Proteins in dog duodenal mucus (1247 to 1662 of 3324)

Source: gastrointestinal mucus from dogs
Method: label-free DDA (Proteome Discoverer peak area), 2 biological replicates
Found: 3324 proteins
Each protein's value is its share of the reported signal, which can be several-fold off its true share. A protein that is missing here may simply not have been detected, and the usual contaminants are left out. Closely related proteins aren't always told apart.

1247. CASP6 (Caspase 6)  55 ppm
1248. GARS1 (Glycyl-tRNA synthetase)  55 ppm
1249. PGLS (6-phosphogluconolactonase)  54 ppm
1250. SLC25A13 (Solute carrier family 25 member 13)  54 ppm
1251. HACD3 (Very-long-chain (3R)-3-hydroxyacyl-CoA dehydratase)  54 ppm
1252. DECR1 (2,4-dienoyl-CoA reductase 1)  54 ppm
1253. CCDC47 (Coiled-coil domain containing 47)  54 ppm
1254. SFTPD (Surfactant protein D)  54 ppm
1255. BLVRB (Biliverdin reductase B)  54 ppm
1256. RPS5 (Ribosomal protein S5)  54 ppm
1257. GIPC2 (GIPC PDZ domain containing family member 2)  54 ppm
1258. A0A5F4CXR9 (Uncharacterized protein)  54 ppm
1259. SERPING1 (Serpin family G member 1)  54 ppm
1260. HARS1 (Histidyl-tRNA synthetase)  54 ppm
1261. TAPBP (Tapasin)  53 ppm
1262. SNU13 (Ribonucloprotein)  53 ppm
1263. LSM4 (U6 snRNA-associated Sm-like protein LSm4)  53 ppm
1264. CAPN13 (Calpain 13)  53 ppm
1265. LOC609365 (Uncharacterized protein)  53 ppm
1266. SLC25A20 (Solute carrier family 25 member 20)  53 ppm
1267. A0A5F4CLB9 (Ig-like domain-containing protein)  52 ppm
1268. QARS1 (Glutaminyl-tRNA synthetase)  52 ppm
1269. WDR48 (WD repeat domain 48)  52 ppm
1270. SPTAN1 (Spectrin alpha, non-erythrocytic 1)  52 ppm
1271. CASP4 (Uncharacterized protein)  52 ppm
1272. SACM1L (SAC1 like phosphatidylinositide phosphatase)  52 ppm
1273. SLC15A1 (Solute carrier family 15 member 1)  52 ppm
1274. ACAD9 (Acyl-CoA dehydrogenase family member 9)  52 ppm
1275. MLYCD (Malonyl-CoA decarboxylase)  52 ppm
1276. RUVBL2 (RuvB-like helicase)  52 ppm
1277. HTATIP2 (HIV-1 Tat interactive protein 2)  52 ppm
1278. GPR89A (Uncharacterized protein)  51 ppm
1279. ALYREF (Aly/REF export factor)  51 ppm
1280. LSM7 (Sm domain-containing protein)  51 ppm
1281. GRAMD2B (GRAM domain containing 2B)  51 ppm
1282. AIMP2 (Uncharacterized protein)  51 ppm, detected in 1 of 2
1283. CTSC (Dipeptidyl peptidase 1)  51 ppm
1284. CEACAM18 (Carcinoembryonic antigen related cell adhesion molecule 18)  51 ppm
1285. EFTUD2 (Elongation factor Tu GTP binding domain containing 2)  51 ppm
1286. AGK (Acylglycerol kinase)  51 ppm
1287. AFG3L2 (AFG3 like matrix AAA peptidase subunit 2)  51 ppm
1288. SSB (Small RNA binding exonuclease protection factor La)  50 ppm
1289. DCTN1 (Dynactin subunit 1)  50 ppm
1290. SLC39A14 (Solute carrier family 39 member 14)  50 ppm
1291. TMX2 (Thioredoxin related transmembrane protein 2)  50 ppm
1292. NOP58 (NOP58 ribonucleoprotein)  50 ppm
1293. SRI (Sorcin)  50 ppm
1294. SLC25A11 (Solute carrier family 25 member 11)  50 ppm
1295. PTPN6 (Tyrosine-protein phosphatase non-receptor type)  50 ppm
1296. FAM98A (Family with sequence similarity 98 member A)  50 ppm
1297. SNRNP200 (Small nuclear ribonucleoprotein U5 subunit 200)  50 ppm
1298. TIMM50 (Mitochondrial import inner membrane translocase subunit TIM50)  50 ppm, detected in 1 of 2
1299. PRKCD (Protein kinase C delta type)  50 ppm
1300. ACACB (Acetyl-CoA carboxylase beta)  49 ppm
1301. HAGH (Hydroxyacylglutathione hydrolase)  49 ppm
1302. NUTF2 (NTF2 domain-containing protein)  49 ppm
1303. NMNAT1 (Nicotinamide-nucleotide adenylyltransferase)  49 ppm
1304. MGST3 (Microsomal glutathione S-transferase 3)  49 ppm
1305. GNE (Glucosamine (UDP-N-acetyl)-2-epimerase/N-acetylmannosamine kinase)  49 ppm
1306. TDP2 (Tyrosyl-DNA phosphodiesterase 2)  49 ppm
1307. MAST3 (Microtubule associated serine/threonine kinase 3)  49 ppm
1308. NIPSNAP3B (Nipsnap homolog 3B)  49 ppm
1309. HSD17B12 (Hydroxysteroid 17-beta dehydrogenase 12)  49 ppm
1310. CYRIA (Family with sequence similarity 49 member A)  49 ppm
1311. GET3  49 ppm
1312. DRG1 (Developmentally regulated GTP binding protein 1)  49 ppm
1313. PRMT1 (Protein arginine methyltransferase 1)  49 ppm
1314. KRAS (KRAS proto-oncogene, GTPase)  49 ppm
1315. DLD (Dihydrolipoyl dehydrogenase)  49 ppm
1316. F2 (Prothrombin)  48 ppm
1317. PAFAH2 (Platelet-activating factor acetylhydrolase)  48 ppm
1318. METTL7B (Methyltransferase like 7B)  48 ppm
1319. ALDH16A1 (Aldehyde dehydrogenase family 16 member A1)  48 ppm
1320. BLVRA (Biliverdin reductase A)  48 ppm
1321. YES1 (Tyrosine-protein kinase)  48 ppm
1322. NDUFB3 (NADH:ubiquinone oxidoreductase subunit B3)  48 ppm
1323. CLU (Clusterin)  48 ppm
1324. ASPA (Aspartoacylase)  48 ppm
1325. CRK (CRK proto-oncogene, adaptor protein)  47 ppm
1326. SNRNP70 (Small nuclear ribonucleoprotein U1 subunit 70)  47 ppm
1327. NCKAP1 (NCK associated protein 1)  47 ppm
1328. FGG (Fibrinogen gamma chain)  47 ppm
1329. GSDMD (Gasdermin D)  47 ppm
1330. GPHN (Molybdopterin molybdenumtransferase)  47 ppm
1331. GIMAP1 (GTPase, IMAP family member 1)  47 ppm
1332. SNX2 (Sorting nexin 2)  47 ppm
1333. PGAM2 (Phosphoglycerate mutase)  47 ppm
1334. PBLD (Phenazine biosynthesis like protein domain containing)  47 ppm
1335. SPINT1 (Serine peptidase inhibitor, Kunitz type 1)  47 ppm
1336. ABCC2 (ATP binding cassette subfamily C member 2)  46 ppm
1337. HNF4G (Hepatocyte nuclear factor 4 gamma)  46 ppm
1338. EML4 (EMAP like 4)  46 ppm
1339. CFH (Uncharacterized protein)  46 ppm
1340. EPHX2 (Epoxide hydrolase 2)  46 ppm
1341. ISG15 (ISG15 ubiquitin like modifier)  46 ppm
1342. MAT2B (Methionine adenosyltransferase 2 subunit beta)  46 ppm
1343. CKMT2 (Creatine kinase, mitochondrial 2)  46 ppm
1344. DYNC1LI1 (Dynein cytoplasmic 1 light intermediate chain 1)  46 ppm
1345. A0A5F4CBB9 (Uncharacterized protein)  46 ppm
1346. DNAJB11 (DnaJ homolog subfamily B member 11)  46 ppm
1347. NUDC (Nuclear distribution C, dynein complex regulator)  46 ppm
1348. SPTBN1 (Spectrin beta chain)  46 ppm
1349. EIF4E (Eukaryotic translation initiation factor 4E)  46 ppm
1350. GAR1 (H/ACA ribonucleoprotein complex subunit)  46 ppm, detected in 1 of 2
1351. HMGB3 (High mobility group box 3)  45 ppm
1352. A0A5F4D5S2 (Uncharacterized protein)  45 ppm
1353. ELOB (Elongin B)  45 ppm, detected in 1 of 2
1354. SERBP1 (SERPINE1 mRNA binding protein 1)  45 ppm
1355. GALE (UDP-glucose 4-epimerase)  45 ppm
1356. SDHC (Succinate dehydrogenase complex subunit C)  45 ppm
1357. NDUFB9 (NADH:ubiquinone oxidoreductase subunit B9)  45 ppm
1358. PDK3 (Protein-serine/threonine kinase)  45 ppm
1359. PFDN2 (Prefoldin subunit 2)  45 ppm
1360. TTN (Titin)  44 ppm, detected in 1 of 2
1361. CLK1 (Peptidyl-prolyl cis-trans isomerase)  44 ppm
1362. RPL18A (60S ribosomal protein L18a)  44 ppm
1363. OCIAD1 (OCIA domain containing 1)  44 ppm
1364. GZMA (Granzyme A)  44 ppm
1365. PSMD14 (Proteasome 26S subunit, non-ATPase 14)  44 ppm
1366. LMNB2 (Lamin B2)  44 ppm
1367. ADAM10 (ADAM metallopeptidase domain 10)  44 ppm, detected in 1 of 2
1368. ALDH5A1 (Succinate-semialdehyde dehydrogenase)  44 ppm
1369. USP7 (Ubiquitin specific peptidase 7)  44 ppm
1370. ITGAV (Integrin subunit alpha V)  44 ppm
1371. EIF3G (Eukaryotic translation initiation factor 3 subunit G)  44 ppm
1372. A0A5F4DA72 (Uncharacterized protein)  44 ppm, detected in 1 of 2
1373. VARS1 (Valyl-tRNA synthetase)  44 ppm
1374. TM9SF4 (Transmembrane 9 superfamily member)  43 ppm
1375. DNAJC3 (DnaJ heat shock protein family (Hsp40) member C3)  43 ppm
1376. NAGA (Alpha-galactosidase)  43 ppm
1377. GNPDA2 (Glucosamine-6-phosphate deaminase 2)  43 ppm
1378. DDX6 (DEAD-box helicase 6)  43 ppm
1379. GPRC5D (G protein-coupled receptor class C group 5 member D)  43 ppm
1380. MTARC2 (Mitochondrial amidoxime reducing component 2)  43 ppm
1381. MAGT1 (Magnesium transporter 1)  43 ppm
1382. A0A5F4C494 (MICOS complex subunit)  43 ppm
1383. EFCAB8 (EF-hand calcium binding domain 8)  43 ppm
1384. AIFM2 (Apoptosis inducing factor mitochondria associated 2)  42 ppm
1385. LGALS3 (Galectin)  42 ppm
1386. CTTN (Cortactin)  42 ppm, detected in 1 of 2
1387. NSFL1C (NSFL1 cofactor)  42 ppm
1388. NPTN (Neuroplastin)  42 ppm
1389. SIPA1 (Signal-induced proliferation-associated 1)  42 ppm, detected in 1 of 2
1390. PPIH (Peptidyl-prolyl cis-trans isomerase)  42 ppm
1391. A0A5F4CWK7 (Ig-like domain-containing protein)  42 ppm
1392. DERL1 (Derlin)  42 ppm
1393. SCARB2 (Scavenger receptor class B member 2)  42 ppm
1394. CP (Ceruloplasmin)  42 ppm
1395. AP1M1 (AP-1 complex subunit mu-1)  42 ppm
1396. SCCPDH (Saccharopine dehydrogenase (putative))  42 ppm
1397. SNX9 (Sorting nexin)  42 ppm
1398. ABCG2 (ATP binding cassette subfamily G member 2)  42 ppm
1399. GZMB (Granzyme B)  42 ppm
1400. MYO1E (Myosin IE)  42 ppm
1401. CNN2 (Calponin)  41 ppm
1402. SLC26A6 (Solute carrier family 26 member 6)  41 ppm
1403. SF3A2 (Splicing factor 3a subunit 2)  41 ppm, detected in 1 of 2
1404. PRKACA (cAMP-dependent protein kinase catalytic subunit alpha)  41 ppm
1405. RCC2 (Regulator of chromosome condensation 2)  41 ppm
1406. RALY (RRM domain-containing protein)  41 ppm
1407. SF3A1 (Splicing factor 3a subunit 1)  41 ppm
1408. RSU1 (Ras suppressor protein 1)  41 ppm
1409. TCAF2 (Peptidase M60 domain-containing protein)  41 ppm
1410. RNASET2 (Uncharacterized protein)  41 ppm
1411. UBE2V1 (Ubiquitin conjugating enzyme E2 V1)  41 ppm
1412. OPA1 (OPA1 mitochondrial dynamin like GTPase)  41 ppm
1413. NAXE (NAD(P)H-hydrate epimerase)  40 ppm
1414. PPP6R3 (Protein phosphatase 6 regulatory subunit 3)  40 ppm
1415. GHITM (Growth hormone inducible transmembrane protein)  40 ppm
1416. SRP68 (Signal recognition particle subunit SRP68)  40 ppm
1417. AADAC (Arylacetamide deacetylase)  40 ppm
1418. CHORDC1 (Cysteine and histidine rich domain containing 1)  40 ppm
1419. SNRPD2 (Small nuclear ribonucleoprotein Sm D2)  40 ppm
1420. HP1BP3 (Heterochromatin protein 1 binding protein 3)  40 ppm
1421. ACY1 (M20_dimer domain-containing protein)  40 ppm
1422. E2QUJ4 (Cleavage and polyadenylation specificity factor subunit 5)  40 ppm
1423. J9NTK7 (V-type proton ATPase subunit G)  40 ppm
1424. RNPS1 (RNA binding protein with serine rich domain 1)  40 ppm
1425. SAMM50 (SAMM50 sorting and assembly machinery component)  40 ppm
1426. AP2S1 (AP complex subunit sigma)  40 ppm
1427. MAGOHB (Uncharacterized protein)  40 ppm
1428. GMPPA (GDP-mannose pyrophosphorylase A)  40 ppm
1429. SERPINB5 (Serpin family B member 5)  40 ppm
1430. GALNT2 (Polypeptide N-acetylgalactosaminyltransferase)  40 ppm
1431. PSMC4 (Proteasome 26S subunit, ATPase 4)  40 ppm
1432. BTF3 (Transcription factor BTF3)  39 ppm
1433. LYZ (Lysozyme)  39 ppm, detected in 1 of 2
1434. PCDH1 (Protocadherin 1)  39 ppm
1435. FKBP3 (Peptidylprolyl isomerase)  39 ppm
1436. DNAJC13 (DnaJ heat shock protein family (Hsp40) member C13)  39 ppm
1437. DPYSL2 (Dihydropyrimidinase like 2)  39 ppm, detected in 1 of 2
1438. PLPBP (Pyridoxal phosphate homeostasis protein)  39 ppm
1439. CUL2 (Cullin 2)  39 ppm, detected in 1 of 2
1440. ITGA3 (Integrin subunit alpha 3)  39 ppm
1441. PPP1R13B (Protein phosphatase 1 regulatory subunit 13B)  39 ppm
1442. SMAP1 (Small ArfGAP 1)  39 ppm
1443. FUCA1 (Alpha-L-fucosidase)  39 ppm
1444. CASP3 (Caspase-3)  39 ppm
1445. HINT2 (Histidine triad nucleotide binding protein 2)  39 ppm
1446. SELENOT (Selenoprotein T)  39 ppm, detected in 1 of 2
1447. PRKAG2 (Protein kinase AMP-activated non-catalytic subunit gamma 2)  39 ppm
1448. CELA1 (Chymotrypsin-like elastase family member 1)  39 ppm, detected in 1 of 2
1449. NAP1L4 (Nucleosome assembly protein 1 like 4)  39 ppm
1450. ALDH7A1 (Aldehyde dehydrogenase 7 family member A1)  39 ppm
1451. SNAP23 (Synaptosomal-associated protein)  39 ppm
1452. TJP2 (Tight junction protein ZO-2)  39 ppm
1453. H1-0 (H1 histone family member 0)  38 ppm
1454. COQ4 (Ubiquinone biosynthesis protein COQ4 homolog, mitochondrial)  38 ppm
1455. NDUFA6 (NADH:ubiquinone oxidoreductase subunit A6)  38 ppm
1456. CNP (2',3'-cyclic nucleotide 3' phosphodiesterase)  38 ppm
1457. PPP6C (Serine/threonine-protein phosphatase)  38 ppm
1458. DCUN1D1 (DCN1-like protein)  38 ppm
1459. ARHGAP1 (Cdc42 GTPase-activating protein)  38 ppm
1460. CHMP4C (Charged multivesicular body protein 4C)  38 ppm
1461. MGST1 (Microsomal glutathione S-transferase 1)  38 ppm
1462. PIGS (Phosphatidylinositol glycan anchor biosynthesis class S)  38 ppm
1463. STMN1 (Stathmin)  38 ppm
1464. NDUFB8 (NADH:ubiquinone oxidoreductase subunit B8)  38 ppm
1465. LGALS1 (Uncharacterized protein)  38 ppm
1466. THOC1 (THO complex 1)  38 ppm
1467. CAB39L (Calcium binding protein 39 like)  37 ppm
1468. ILK (Integrin linked kinase)  37 ppm
1469. METTL26 (Methyltransferase like 26)  37 ppm
1470. PCYOX1 (Prenylcysteine oxidase 1)  37 ppm
1471. A0A5F4DDG9 (Protein RER1)  37 ppm
1472. ZNF326 (Zinc finger protein 326)  37 ppm
1473. DLA (MHC class II DR alpha chain)  37 ppm
1474. PRPS2 (Phosphoribosyl pyrophosphate synthetase 2)  37 ppm
1475. UBE2K (Ubiquitin conjugating enzyme E2 K)  37 ppm
1476. PABPC1L (Polyadenylate-binding protein)  37 ppm
1477. SLC7A3 (PX domain-containing protein)  37 ppm
1478. ISOC1 (Isochorismatase domain containing 1)  37 ppm
1479. TPP1 (Tripeptidyl-peptidase 1)  36 ppm, detected in 1 of 2
1480. ENDOG (Endonuclease G)  36 ppm
1481. CTH (Cystathionine gamma-lyase)  36 ppm
1482. LOC479649 (Peptidase S1 domain-containing protein)  36 ppm, detected in 1 of 2
1483. TOP2B (DNA topoisomerase 2)  36 ppm
1484. UBE2V2 (Ubiquitin conjugating enzyme E2 V2)  36 ppm
1485. MIA3 (MIA SH3 domain ER export factor 3)  36 ppm
1486. CSNK1A1 (Casein kinase 1 alpha 1)  36 ppm
1487. PBDC1 (Polysacc_synt_4 domain-containing protein)  36 ppm
1488. SRP72 (Signal recognition particle subunit SRP72)  36 ppm
1489. GOLM1 (Golgi membrane protein 1)  36 ppm
1490. AARS1 (Alanyl-tRNA synthetase)  36 ppm
1491. GPAT3 (Glycerol-3-phosphate acyltransferase 3)  36 ppm
1492. EIF3F (Eukaryotic translation initiation factor 3 subunit F)  36 ppm
1493. MOB1A (MOB kinase activator 1A)  36 ppm
1494. ACSM4 (Acyl-CoA synthetase medium chain family member 4)  36 ppm
1495. SEC23IP (SEC23 interacting protein)  36 ppm
1496. EIF3M (Eukaryotic translation initiation factor 3 subunit M)  36 ppm
1497. CRYBG1 (Crystallin beta-gamma domain containing 1)  36 ppm
1498. ACLY (ATP-citrate synthase)  36 ppm
1499. DHFR (DHFR domain-containing protein)  36 ppm
1500. EIF3I (Eukaryotic translation initiation factor 3 subunit I)  35 ppm
1501. SH3GL1 (SH3 domain containing GRB2 like 1, endophilin A2)  35 ppm
1502. CPOX (Coproporphyrinogen oxidase)  35 ppm
1503. A0A5F4CMT5 (AA_permease_C domain-containing protein)  35 ppm, detected in 1 of 2
1504. NCSTN (Ncstrn_small domain-containing protein)  35 ppm
1505. C1H9orf64 (Queuosine salvage protein)  35 ppm
1506. PUF60 (Poly(U) binding splicing factor 60)  35 ppm
1507. ITPK1 (Inositol-tetrakisphosphate 1-kinase)  35 ppm
1508. MSRA (Methionine sulfoxide reductase A)  35 ppm
1509. SRPRB (SRP receptor subunit beta)  35 ppm
1510. PSMD4 (Proteasome 26S subunit, non-ATPase 4)  35 ppm
1511. CD82 (Tetraspanin)  35 ppm
1512. STX7 (Syntaxin 7)  35 ppm
1513. CSE1L (Chromosome segregation 1 like)  35 ppm
1514. PGB2 (Pepsin B)  35 ppm, detected in 1 of 2
1515. DNM1L (Dynamin 1 like)  35 ppm
1516. ACOT11 (Acyl-CoA thioesterase 11)  34 ppm
1517. PAFAH1B3 (Platelet activating factor acetylhydrolase 1b catalytic subunit 3)  34 ppm
1518. SPCS1 (Signal peptidase complex subunit 1)  34 ppm, detected in 1 of 2
1519. HGS (Hepatocyte growth factor-regulated tyrosine kinase substrate)  34 ppm
1520. ERMP1 (Endoplasmic reticulum metallopeptidase 1)  34 ppm
1521. TNC (Tenascin C)  34 ppm, detected in 1 of 2
1522. GBP1 (Guanylate binding protein 1)  34 ppm
1523. LSP1 (Lymphocyte specific protein 1)  34 ppm
1524. RIPK4 (Receptor interacting serine/threonine kinase 4)  34 ppm
1525. HDAC1 (Histone deacetylase 1)  34 ppm
1526. KIF5C (Kinesin family member 5C)  34 ppm
1527. SOAT2 (O-acyltransferase)  34 ppm
1528. TNPO1 (Transportin 1)  34 ppm
1529. BDH1 (3-hydroxybutyrate dehydrogenase 1)  34 ppm
1530. ATP6V1D (ATPase H+ transporting V1 subunit D)  34 ppm
1531. GMPPB (GDP-mannose pyrophosphorylase B)  34 ppm
1532. RBM25 (RNA binding motif protein 25)  33 ppm
1533. FARP1 (FERM, ARH/RhoGEF and pleckstrin domain protein 1)  33 ppm
1534. G6PD (Glucose-6-phosphate 1-dehydrogenase)  33 ppm
1535. DPP3 (Dipeptidyl peptidase 3)  33 ppm
1536. DBT (Dihydrolipoamide acetyltransferase component of pyruvate dehydrogenase complex)  33 ppm
1537. LIMA1 (LIM domain and actin binding 1)  33 ppm
1538. ITGB5 (Integrin beta)  33 ppm
1539. HRG (Histidine rich glycoprotein)  33 ppm
1540. CZIB (CXXC motif containing zinc binding protein)  33 ppm
1541. LAD1 (Ladinin 1)  33 ppm
1542. HPRT1 (Hypoxanthine phosphoribosyltransferase)  33 ppm
1543. COL1A1 (Collagen alpha-1(I) chain)  33 ppm, detected in 1 of 2
1544. MYBBP1A (MYB binding protein 1a)  33 ppm
1545. PEX1 (Peroxisomal biogenesis factor 1)  33 ppm
1546. NDUFB6 (NADH:ubiquinone oxidoreductase subunit B6)  33 ppm, detected in 1 of 2
1547. LOC610614 (Uncharacterized protein)  33 ppm, detected in 1 of 2
1548. SUN1 (Sad1 and UNC84 domain containing 1)  33 ppm
1549. MYO1F (Myosin IF)  33 ppm
1550. LSM6 (LSM6 homolog, U6 small nuclear RNA and mRNA degradation associated)  33 ppm
1551. ATP6V0A1 (V-type proton ATPase subunit a)  33 ppm
1552. ITPA (Inosine triphosphate pyrophosphatase)  33 ppm, detected in 1 of 2
1553. PDCD4 (Programmed cell death 4)  32 ppm
1554. CDS1 (Phosphatidate cytidylyltransferase)  32 ppm
1555. KPNA1 (Importin subunit alpha)  32 ppm
1556. PNPO (Pyridoxamine 5'-phosphate oxidase)  32 ppm
1557. HSPH1 (Heat shock protein family H (Hsp110) member 1)  32 ppm
1558. MYLK (Myosin light chain kinase)  32 ppm
1559. XPOT (Exportin-T)  32 ppm
1560. KIF13B (Kinesin family member 13B)  32 ppm
1561. HGD (Homogentisate 1,2-dioxygenase)  32 ppm
1562. FUT5 (Glyco_tran_10_N domain-containing protein)  32 ppm, detected in 1 of 2
1563. SCARB1 (Scavenger receptor class B member 1)  32 ppm
1564. STK24 (Serine/threonine kinase 24)  32 ppm
1565. DHRS7B (Dehydrogenase/reductase 7B)  32 ppm
1566. BAX (BCL2 associated X, apoptosis regulator)  32 ppm
1567. ABCB7 (ATP binding cassette subfamily B member 7)  32 ppm
1568. SYNE3 (Spectrin repeat containing nuclear envelope family member 3)  32 ppm
1569. LYRM7 (LYR motif containing 7)  32 ppm
1570. RAP2B (RAP2B, member of RAS oncogene family)  32 ppm
1571. ARHGAP17 (Rho GTPase activating protein 17)  32 ppm
1572. NMI (N-myc and STAT interactor)  32 ppm
1573. MRPS36 (Mitochondrial ribosomal protein S36)  32 ppm
1574. AP1S1 (AP complex subunit sigma)  32 ppm, detected in 1 of 2
1575. LOC100685620 (Alpha-1-acid glycoprotein)  32 ppm
1576. ELOC (Elongin C)  32 ppm
1577. MCCC2 (Methylcrotonoyl-CoA carboxylase 2)  32 ppm
1578. SNRPG (Small nuclear ribonucleoprotein G)  31 ppm, detected in 1 of 2
1579. GOLPH3 (Golgi phosphoprotein 3)  31 ppm
1580. CYFIP1 (Cytoplasmic FMR1-interacting protein)  31 ppm
1581. TSN (Translin)  31 ppm
1582. NHLRC2 (NHL repeat containing 2)  31 ppm
1583. HARS2 (Histidyl-tRNA synthetase 2, mitochondrial)  31 ppm, detected in 1 of 2
1584. ANO10 (Anoctamin)  31 ppm
1585. MOGS (Mannosyl-oligosaccharide glucosidase)  31 ppm
1586. PPP4C (Serine/threonine-protein phosphatase)  31 ppm
1587. FAM234A (Family with sequence similarity 234 member A)  31 ppm
1588. CLEC3B (C-type lectin domain family 3 member B)  31 ppm
1589. PPM1A (Protein phosphatase, Mg2+/Mn2+ dependent 1A)  31 ppm
1590. RALB (RAS like proto-oncogene B)  31 ppm
1591. HEXB (Hexosaminidase subunit beta)  31 ppm
1592. VPS4B (Vacuolar protein sorting 4 homolog B)  31 ppm
1593. CANT1 (Uncharacterized protein)  31 ppm
1594. GNS (N-acetylglucosamine-6-sulfatase)  31 ppm
1595. HNRNPUL1 (Heterogeneous nuclear ribonucleoprotein U like 1)  31 ppm
1596. MRPS15 (Mitochondrial ribosomal protein S15)  31 ppm
1597. SLC28A3 (Sodium/nucleoside cotransporter)  31 ppm
1598. LARS1 (Leucyl-tRNA synthetase)  31 ppm
1599. TPR (Translocated promoter region, nuclear basket protein)  31 ppm
1600. YARS1 (Tyrosine--tRNA ligase)  31 ppm
1601. LOC612644 (Cytochrome c oxidase subunit)  30 ppm
1602. SNRPA1 (Small nuclear ribonucleoprotein polypeptide A')  30 ppm
1603. DHX29 (ATP-dependent RNA helicase DHX29)  30 ppm
1604. PPP2R5C (Serine/threonine-protein phosphatase 2A 56 kDa regulatory subunit)  30 ppm
1605. ACOT9 (Acyl-CoA thioesterase 9)  30 ppm
1606. ENPP6 (Ectonucleotide pyrophosphatase/phosphodiesterase 6)  30 ppm
1607. ITGAE (Integrin subunit alpha E)  30 ppm
1608. LIPA (Lipase)  30 ppm
1609. LIN7C (Lin-7 homolog C, crumbs cell polarity complex component)  30 ppm
1610. PITHD1 (PITH domain containing 1)  30 ppm
1611. CHMP6 (Charged multivesicular body protein 6)  30 ppm
1612. WDR5 (WD repeat domain 5)  30 ppm
1613. IFGGB2 (Interferon-gamma-inducible GTPase IFGGB2 protein)  30 ppm, detected in 1 of 2
1614. DNAH8 (Dynein axonemal heavy chain 8)  30 ppm
1615. CFB (Uncharacterized protein)  30 ppm
1616. ACSS2 (Acyl-CoA synthetase short chain family member 2)  30 ppm
1617. NIBAN2 (Niban apoptosis regulator 2)  30 ppm
1618. SYNJ2BP (PDZ domain-containing protein)  30 ppm
1619. HMGCS2 (3-hydroxy-3-methylglutaryl coenzyme A synthase)  30 ppm
1620. APOOL (MICOS complex subunit)  30 ppm
1621. PARVA (Parvin alpha)  29 ppm, detected in 1 of 2
1622. PTPA (Serine/threonine-protein phosphatase 2A activator)  29 ppm
1623. PSMD8 (Proteasome 26S subunit, non-ATPase 8)  29 ppm
1624. ACOX2 (Acyl-coenzyme A oxidase)  29 ppm
1625. TRA2A (Transformer 2 alpha homolog)  29 ppm
1626. LACTB (Lactamase beta)  29 ppm
1627. RAB17 (RAB17, member RAS oncogene family)  29 ppm, detected in 1 of 2
1628. VPS4A (Uncharacterized protein)  29 ppm
1629. F1PSZ1 (Uncharacterized protein)  29 ppm
1630. GRB2 (Growth factor receptor bound protein 2)  29 ppm
1631. LMO7 (LIM domain 7)  29 ppm
1632. ADD1 (Adducin 1)  29 ppm
1633. FDPS (Farnesyl diphosphate synthase)  29 ppm
1634. PSIP1 (PC4 and SFRS1 interacting protein 1)  29 ppm
1635. ANKS4B (Ankyrin repeat and sterile alpha motif domain containing 4B)  29 ppm
1636. FAM98B (Family with sequence similarity 98 member B)  29 ppm
1637. KHK (Ketohexokinase)  29 ppm
1638. UQCC2 (Ubiquinol-cytochrome c reductase complex assembly factor 2)  29 ppm
1639. SERPINF2 (Serpin family F member 2)  29 ppm
1640. ENPP1 (Ectonucleotide pyrophosphatase/phosphodiesterase 1)  29 ppm
1641. PTBP3 (Polypyrimidine tract binding protein 3)  29 ppm
1642. A0A5F4D5I3 (Ig-like domain-containing protein)  29 ppm, detected in 1 of 2
1643. SNX1 (Sorting nexin 1)  28 ppm
1644. PRMT5 (Protein arginine N-methyltransferase 5)  28 ppm
1645. KHSRP (KH-type splicing regulatory protein)  28 ppm
1646. IARS1 (Isoleucyl-tRNA synthetase)  28 ppm
1647. TIAL1 (TIA1 cytotoxic granule associated RNA binding protein like 1)  28 ppm, detected in 1 of 2
1648. NDUFS4 (NADH dehydrogenase [ubiquinone] iron-sulfur protein 4, mitochondrial)  28 ppm
1649. GCAT (Glycine C-acetyltransferase)  28 ppm
1650. API5 (Apoptosis inhibitor 5)  28 ppm
1651. ANXA8L1 (Annexin)  28 ppm
1652. FLII (FLII actin remodeling protein)  28 ppm
1653. NDUFB5 (NADH:ubiquinone oxidoreductase subunit B5)  28 ppm
1654. SCAMP2 (Secretory carrier-associated membrane protein)  28 ppm
1655. GSS (Glutathione synthetase)  28 ppm
1656. LPXN (Leupaxin)  28 ppm
1657. RPIA (Uncharacterized protein)  28 ppm
1658. NT5C3B (5'-nucleotidase)  28 ppm
1659. RAMP2 (Uncharacterized protein)  28 ppm
1660. CSDE1 (Cold shock domain containing E1)  28 ppm
1661. NPLOC4 (NPL4 homolog, ubiquitin recognition factor)  28 ppm
1662. TWF2 (Twinfilin actin binding protein 2)  28 ppm